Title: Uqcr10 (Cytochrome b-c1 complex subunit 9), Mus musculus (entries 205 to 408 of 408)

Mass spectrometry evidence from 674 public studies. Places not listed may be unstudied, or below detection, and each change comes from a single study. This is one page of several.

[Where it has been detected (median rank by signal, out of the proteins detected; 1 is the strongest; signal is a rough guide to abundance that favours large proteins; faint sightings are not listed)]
* Pfa1 embryonic fibroblasts  #1500 of 2800 (1 study)
* BV-2 cells  #2200 of 6200 (3 studies, 500 to 2400)
* tail tendon  #1400 of 2300 (1 study)
* activated B cells  #2500 of 7800 (2 studies, 1500 to 3500)
* prefrontal cortex  #2100 of 5600 (4 studies, 890 to 3200)
* γδT17 cells  #2200 of 6100 (1 study)
* tendon  #1600 of 3000 (2 studies, 1400 to 1700)
* alveolar macrophages  #1800 of 4000 (1 study)
* Ba/F3 cells  #2000 of 4900 (3 studies, 860 to 2200)
* medial prefrontal cortex  #1400 of 2400 (1 study)
* blood progenitor cells  #2600 of 8300 (1 study)
* primary myoblasts  #2100 of 5000 (2 studies, 1100 to 3000)
* head  #2200 of 5800 (1 study)
* EpH4 cells  #1200 of 1800 (1 study)
* glomeruli  #2900 of 9700 (1 study)
* spermatocytes  #2500 of 7000 (1 study)
* cortical neurons  #2200 of 5500 (5 studies, 380 to 4600)
* forepaw  #1700 of 3500 (1 study)
* bone marrow monocytes  #1900 of 4100 (1 study)
* cytotoxic T cells  #2400 of 6400 (4 studies, 2300 to 2700)
* mesangial cells  #1800 of 3500 (1 study)
* immortalized bone marrow-derived macrophages  #2200 of 5100 (3 studies, 1500 to 3200)
* glomerular endothelial cells  #1900 of 4000 (1 study)
* submandibular gland  #1900 of 3900 (1 study)
* saliva  #1600 of 2700 (1 study)
* MPC3 cells  #1600 of 2500 (1 study)
* paw skin  #2600 of 6900 (2 studies, 2400 to 2900)
* full-grown oocytes  #1500 of 2200 (1 study)
* lung neutrophils  #2000 of 3800 (1 study)
* podocytes  #1900 of 3500 (1 study)
* blood basophils  #2000 of 3700 (1 study)
* BMA3.1A7 cells  #2500 of 5500 (1 study)
* preosteoclasts  #2500 of 5600 (1 study)
* cultured hippocampal neurons  #2200 of 4400 (1 study)
* peritoneal exudate cells  #2300 of 4700 (1 study)
* reticulocytes  #1800 of 2700 (1 study)
* bone marrow pro/pre-B cells  #2200 of 4200 (1 study)
* forebrain  #2400 of 4700 (2 studies, 1300 to 3500)
* fibroblasts  #2800 of 6400 (2 studies, 1700 to 3800)
* neural retina  #2700 of 6200 (2 studies, 2600 to 2900)
* kidney glomerulus  #3300 of 8800 (1 study)
* alveolar type 2 cells  #2200 of 3700 (1 study)
* cortico-hippocampal neurons  #2200 of 3800 (1 study)
* lung tumor  #2600 of 5000 (2 studies, 2200 to 3000)
* synovial fluid cells  #2100 of 3100 (1 study)
* CLU177 cells  #2400 of 4100 (1 study)
* spinal cord stem cell cultures  #2600 of 4900 (1 study)
* spleen B cells  #2900 of 5900 (2 studies, 2700 to 3100)
* muscle-tendon junction  #2200 of 3400 (1 study)
* spermatogonia  #3300 of 7300 (1 study)
* IMG microglial cells  #3400 of 7700 (2 studies, 3000 to 3800)
* B16-F10 cells  #3300 of 7400 (1 study)
* Th2 cells  #3200 of 7100 (1 study)
* preCFU-E bone marrow progenitors  #2700 of 4400 (1 study)
* sublingual gland  #2600 of 3900 (1 study)
* peritoneal mast cells  #2800 of 4700 (1 study)
* skin fibroblasts  #3200 of 5400 (1 study)
* lung fibroblasts  #4000 of 7100 (1 study)
* pluripotent stem cells  #4300 of 7000 (1 study)
* embryo head  #4700 of 7400 (1 study)
* mast cells  #4400 of 6600 (1 study)
* lymph node T cells  #4800 of 7000 (1 study)

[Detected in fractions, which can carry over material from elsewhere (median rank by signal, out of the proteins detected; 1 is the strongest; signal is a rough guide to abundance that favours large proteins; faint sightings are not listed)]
* brown adipocytes, mitochondria  #130 of 3200 (1 study)
* skeletal muscle, soluble fraction  #150 of 3100 (1 study)
* heart, amyloid fibrils  #57 of 310 (1 study)
* brain and spinal cord, myelin  #240 of 4400 (1 study)
* heart, mitochondria  #110 of 890 (14 studies, middle half 54 to 140)
* retina, membranes  #140 of 1100 (1 study)
* cortical neuron soma, soma  #320 of 5800 (1 study)
* cerebral cortex, synaptosomes  #390 of 8100 (1 study)
* hippocampus, synaptosomes  #320 of 5000 (3 studies, 110 to 860)
* frontal cortex, synaptosomes  #250 of 3000 (1 study)
* kidney, nuclear extract  #390 of 7200 (1 study)
* striatum, synaptosomes  #410 of 7800 (1 study)
* skeletal muscle, mitochondria  #130 of 800 (2 studies, 130 to 140)
* brain, extracellular vesicles  #180 of 1200 (2 studies, 140 to 220)
* brown adipose tissue, mitochondria  #170 of 1100 (6 studies, 120 to 700)
* heart, decellularized extracellular matrix  #270 of 2600 (1 study)
* skeletal muscle, insoluble fraction  #230 of 1800 (1 study)
* cerebellar neurons, axons  #190 of 1100 (1 study)
* kidney, mitochondria  #230 of 1600 (1 study)
* small intestinal epithelial cells, membranes  #490 of 6400 (1 study)
* bone marrow, membranes  #560 of 8500 (1 study)
* liver, membranes  #380 of 3500 (1 study)
* skeletal muscle, myofibrillar fraction  #210 of 1100 (1 study)
* liver, nuclear extract  #570 of 6500 (1 study)
* brain, mitochondria  #350 of 2400 (3 studies, 51 to 360)
* striatum, crude synaptosomes  #220 of 830 (1 study)
* adipocytes, extracellular vesicles  #330 of 1800 (1 study)
* mesothelial cells, membranes  #610 of 6000 (1 study)
* hepatic stellate cells, membranes  #510 of 3900 (1 study)
* cortical neuron neurites, neurites  #560 of 4500 (1 study)
* liver, mitochondria  #400 of 2200 (5 studies, 280 to 620)
* heart, membranes  #520 of 3800 (2 studies, 130 to 920)
* hippocampus, autophagic vesicles  #400 of 1800 (1 study)
* synaptosomes  #510 of 3000 (1 study)
* neocortex, polysomes  #480 of 2000 (1 study)
* striatum, synaptic membranes  #610 of 2700 (2 studies, 380 to 840)
* gonadal white adipocytes, culture medium  #990 of 6900 (1 study)
* inferior colliculus, synaptosome-enriched P2 fraction  #860 of 4700 (1 study)
* lung, nuclear extract  #1100 of 7400 (1 study)
* intestinal organoids, mitochondria  #670 of 2700 (1 study)
* tail tendon, soluble fraction  #660 of 2600 (1 study)
* brain microvessels, microvascular fragments  #1300 of 9100 (1 study)
* GT1-7 cells, light organelle pellet  #900 of 3500 (1 study)
* liver, cytoplasm  #1400 of 6600 (1 study)
* pancreas, soluble fraction  #1200 of 4000 (1 study)
* cerebral cortex, cytosol  #1700 of 8200 (1 study)
* gastrocnemius muscle, soluble fraction  #1200 of 4300 (1 study)
* brain, synaptoneurosomes  #1300 of 4300 (1 study)
* cerebral cortex, synaptoneurosomes  #2400 of 8600 (1 study)

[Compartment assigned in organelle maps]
* mitochondrion  E14TG2a cells

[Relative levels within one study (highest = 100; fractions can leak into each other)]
* heart mitochondria 100, brown adipose tissue mitochondria 38, liver mitochondria 30, kidney mitochondria 28
* right ventricle 100, left atrium 58, right atrium 41, left ventricle 22
* kidney 100, lung 12, spleen 7, thymus 4
* heart 100, skeletal muscle 47, kidney 36, brain 33, down to bone marrow 5
* dorsal spinal cord 100, dorsal root ganglion 34, sciatic nerve 28, paw skin 7
* fractions of neural stem cells: nucleus 100, whole 75, cytosol 36
* fractions of 4T1 cells: blebbisomes 100, motile vesicles 98, 2800 g pellet 71, large extracellular vesicles 13, down to small extracellular vesicles 1

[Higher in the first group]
* quizartinib (24 h) vs untreated, in mouse Ba/F3 cells expressing FLT3-ITD with the insertion in the juxtamembrane domain: 1.5× (n=4)
* 4 weeks vs 1 week of age, in brain of C57BL/6J mice: 2.3× (n=9)
* 12 weeks high-fat diet vs chow diet, in wild type, in brown adipose tissue of mice: 1.6× (n=4)
* CD3/CD28 activation for 24 h vs non-stimulated, empty vector, in primary CD4+ T cells from mice transduced with an empty vector: 1.5× (n=4)
* CYLD-deficient vs wild-type, day 3 of reprogramming, in mouse embryonic fibroblasts and early iPSC colonies during reprogramming with Yamanaka factors: 1.9× (n=3)
* CYLD-deficient vs wild-type, day 4 of reprogramming, in mouse embryonic fibroblasts and early iPSC colonies during reprogramming with Yamanaka factors: 1.9× (n=3)
* CHIR99021 only (PD0325901 withdrawn) for 1 day vs 2iL, in mouse E14Tg2a embryonic stem cells: quantified only in CHIR only d1 (n=3)
* COX10 knockout vs wild type, in gastrocnemius muscle of adult male mice: 2× (n=3)
* 96 h vs 0 h, in mouse embryonic stem cell-derived gastruloids: 1.5× (n=3)
* 120 h vs 0 h, in mouse embryonic stem cell-derived gastruloids: 1.5× (n=3)
* Ant1 knockout vs wild type, in hearts of C57BL/6J mice: 1.6× (n=3)
* differentiated enterocyte-like state (Wnt inhibition with IWP-2) vs crypt-like state (Wnt stimulation with CHIR99021), in mini-gut organoids grown from mouse Lgr5+ intestinal stem cells in Matrigel: 1.6× (n=3)
* differentiated (Wnt inhibition, IWP-2) vs crypt-like (Wnt stimulation, CHIR99021), in mini-gut organoids grown in Matrigel from mouse Lgr5+ intestinal stem cells: 1.6× (n=3)
* Foxn1 overexpression vs GFP control, both in hypoxia, in cultured mouse keratinocytes co-cultured with dermal fibroblasts: 1.6×
* 4 weeks vs 1 week of age, in kidney of C57BL/6J mice: 2.7× (n=10)
* lanifibranor (30 mg/kg, 21 days) vs vehicle, in liver of female Lal-/- (lysosomal acid lipase-deficient) mice: 3.1× (n=4)
* HCC recurrence vs no recurrence, in distant normal liver tissue of mice with hepatocellular carcinoma: 1.6× (n=7)
* Nedd4-2 conditional knockout vs control, both on vehicle food, in lungs of adult mice with doxycycline-inducible Nedd4-2 deletion in lung epithelial cells and littermate controls: 2× (n=8)
* osmotic stress (sucrose 450 mosm/L, 24 h) vs control medium, both mock transfected, in mouse embryonic fibroblast (MEF) cells: 2.7× (n=5)
* 24 h 2D culture of primary hepatocytes vs whole liver, in primary hepatocytes isolated from liver of adult male C57BL/6NTac mice and 2D-cultured vs liver of adult male C57BL/6NTac mice: 5.2× (n=8)
* zygotene vs leptotene spermatocytes, in sorted male germ cells from mouse testis: 1.8× (n=3)
* cold (5 °C) vs thermoneutral (30 °C), 3 weeks, in subcutaneous white adipose tissue of male C57BL/6J mice: 3.6× (n=5)

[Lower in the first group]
* adenine-induced chronic kidney disease vs control diet, both vehicle-treated, in tibial bone marrow of adult male C57BL/6JCrl mice: 1.5× (n=5)
* Fa2h knockout vs wild type, at 13 months of age, in myelin purified from brains of mice: 1.9× (n=3)
* cold (6 °C) for 24 h vs thermoneutrality (30 °C), in crude mitochondrial fraction from brown adipose tissue of adult mice: 1.5× (n=3)
* germline Ucp1 knockout vs wild type, in brown adipose tissue of adult mice: 1.3× (n=8)
* CD3/CD28 stimulation for 48 h vs not stimulated, Foxk1 knockout, in CD8+ T cells from wild-type mice: 2.4× (n=4)
* wild-type C. rodentium-attached cells (6 dpi) vs uninfected, in EpCAM+ colonic epithelial cells sorted from distal colon of C57BL/6 mice: 1.5× (n=3)
* CRM12 C. rodentium-attached cells (6 dpi) vs uninfected, in EpCAM+ colonic epithelial cells sorted from distal colon of C57BL/6 mice: 1.3× (n=3)
* ZNG1 mutant vs wild type, both with Beng50, in cultured mouse cells with mutant ZNG1 vs cultured mouse cells with wild-type ZNG1: 1.5× (n=4)
* Usp30 knockout vs wild type, IL-2 maintained, in in vitro activated cytotoxic T lymphocytes from mouse, maintained in IL-2: 5.1× (n=4)
* Usp30 knockout vs wild type, both restimulated with anti-CD3 for 4.5 h, in in vitro activated cytotoxic T lymphocytes from mouse, maintained in IL-2: 3.9× (n=4)
* Usp30 knockout vs wild type, both restimulated with anti-CD3 for 4.5 h plus cycloheximide, in in vitro activated cytotoxic T lymphocytes from mouse, maintained in IL-2: 5.4× (n=4)
* serum/LIF steady state vs 2iL ground state, in mouse E14Tg2a embryonic stem cells: 1.9× (n=3)
* 2iL to serum/LIF for 1 day vs 2iL, in mouse E14Tg2a embryonic stem cells: 1.6× (n=3)
* 2iL to serum/LIF for 7 days vs 2iL, in mouse E14Tg2a embryonic stem cells: 2.3× (n=3)
* 4 weeks high-fat diet then 4 weeks chow vs 8 weeks regular chow, in epididymal visceral white adipose tissue of mice: 14× (n=5)
* Elp3 knockout vs control, both DMSO, in mouse EPP2 pancreatic cancer cells with doxycycline-induced Cas9: 1.6× (n=5)
* 50 nM rapamycin (40 h) vs DMSO in control cells, in mouse EPP2 pancreatic cancer cells with doxycycline-induced Cas9: 1.6× (n=5)
* medium from Atg7 knockout adipocytes vs medium from wild type adipocytes, both on high-fat diet, in medium conditioned for 24 h by gonadal white adipose tissue adipocytes from high-fat-diet-fed mice: 1.9× (n=4)
* Ssbp1 knockout vs control, in ultrapure mitochondria isolated from hearts of 17-week-old mice: 2.7× (n=5)
* heterozygous Chchd10 mutant knock-in vs wild type, in heart tissue of mice: 2.8× (n=4)
* Polrmt knockout vs control, in Percoll-purified mitochondria from hearts of mice: 1.6× (n=9)
* Tfam knockout vs control, in Percoll-purified mitochondria from hearts of mice: 2.5× (n=2)
* Mterf4 knockout vs control, in Percoll-purified mitochondria from hearts of mice: 2.5× (n=4)
* Lrpprc knockout vs control, in Percoll-purified mitochondria from hearts of mice: 1.6× (n=3)
* AAV wild-type Rbm20 vs PBS, in wild-type mice, in hearts of mice: 1.4× (n=4)
* unilateral ureteral obstruction vs sham operation, in kidney of adult mice: 4.8× (n=5)
* Slc33a1 knockout with empty vector vs Slc33a1 cDNA add-back, in Slc33a1 knockout KPK mouse lung cancer cells: 1.3× (n=3)
* Apc/Smad4 intestinal cancer cachexia vs wild-type littermates, males, in liver of C57BL/6N-background mice: 1.4× (n=2)
* SEKI melanoma xenograft cachexia vs tumour-free controls, females, in liver of BALB/c nude mice: 1.4× (n=2)
* SEKI melanoma xenograft cachexia vs tumour-free controls, males, in liver of BALB/c nude mice: 1.3× (n=2)
* hepatocyte Tsc1 knockout with RagA GTP vs wild type, in livers of adult female mice after 24 h fasting: 1.3× (n=4)
* Western diet with sugar water vs low-fat control diet, in liver of adult male B6129SF1/J mice: 2.3× (n=10)
* high-fat diet with ethanol in drinking water vs untreated, in peptidisc membrane protein library from liver of mice: 2.2× (n=3)
* hepatocyte-specific Atg7 knockout vs control, in cytoplasmic fraction of livers from 3-month-old C57BL/6 mice: 1.7×
* hepatocyte Atg7 knockout with p62 S351A vs control, in cytoplasmic fraction of livers from 3-month-old C57BL/6 mice: 1.9×
* 24 h activation with anti-CD3/CD28 vs resting, young mice, in naive CD4+ T cells purified from spleens of mice: 1.6× (n=3)
* Pkp2 conditional knockout vs control, in right ventricle of mice: 1.8× (n=5)
* round spermatids vs late diplotene spermatocytes, in sorted male germ cells from mouse testis: 1.6× (n=3)
* early diplotene vs late pachytene spermatocytes, in sorted male germ cells from mouse testis: 1.5× (n=3)

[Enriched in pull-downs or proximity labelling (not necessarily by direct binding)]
* AP-2α pull-down vs control IgG, in anti-AP-2α pull-downs from embryonic mouse telencephalon (cortex) lysates vs anti-IgG pull-downs from embryonic mouse telencephalon (cortex) lysates: quantified only in AP-2α pull-down (n=5)

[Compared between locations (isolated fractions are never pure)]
* MoVes vs small EVs, in extracellular vesicles from mouse 4T1 breast cancer cells: 350× higher (n=3)
* MoVes vs large EVs, in extracellular vesicles from mouse 4T1 breast cancer cells: 6.3× higher (n=3)
* pericentric heterochromatin vs whole nuclei, brain, in Mus musculus brain: quantified only in brain nuclei (n=3)
* isolated brain endothelial cells vs full brain tissue, in Mus musculus: 1.5× lower (n=4)
* GFP-positive interneurons vs GFP-negative cells, both sham, in Mus musculus: 1.7× lower (n=6)
* dorsal spinal cord vs dorsal root ganglia, in Mus musculus: 2.8× higher (n=6)
* heart vs brown adipose tissue, in Mus musculus mitochondria: 2.9× higher (n=5)
* heart vs skeletal muscle, in Mus musculus: 1.8× higher (n=4)
* kidney vs brain, in Mus musculus: 1.6× higher (n=2)
* kidney vs liver, ZT7, in Mus musculus nuclear extract: 3.3× higher (n=3)
* kidney vs liver, ZT10, in Mus musculus nuclear extract: 1.8× higher (n=3)
* abscess vs cortex, 4 days post infection, in Mus musculus: 4.2× lower (n=3)
* left atrium vs left ventricle, in heart tissue of mice: 2.2× higher (n=3)
* liver vs heart, in Mus musculus mitochondria: 3.4× lower (n=5)
* lung vs kidney, in Mus musculus: 9.3× lower (n=3)
* lung vs liver, ZT7, in Mus musculus nuclear extract: 1.5× higher (n=3)
* lung vs liver, ZT10, in Mus musculus nuclear extract: 4× lower (n=3)
* nucleus vs cytosol, in mouse neural stem cells: 2.2× higher (n=4)
* pDC vs cDC2, in Mus musculus: 2.9× higher (n=4)
* outer nuclear layer vs photoreceptor segments, in control mice, in Mus musculus: 13× lower (n=6)
* right atrium vs right ventricle, in heart tissue of mice: 2.3× lower (n=3)
* epithelial cell-enriched fraction vs whole jejunum tissue, in Mus musculus: 2.9× higher (n=9)
* thymus vs spleen, in Mus musculus: 1.8× lower (n=3)